**Caenorhabditis elegans pdp-1 – Pyruvate Dehydrogenase Phosphatase homolog**

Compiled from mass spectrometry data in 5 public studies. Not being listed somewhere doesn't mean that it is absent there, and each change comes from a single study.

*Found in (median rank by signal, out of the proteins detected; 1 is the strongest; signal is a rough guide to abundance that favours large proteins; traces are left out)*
• young adult: #3200 of 5400 (1 study)
• whole organism: #3000 of 4700 (2 studies, 2700 to 3300)
• whole animal: #3500 of 5200 (2 studies, 2800 to 4100)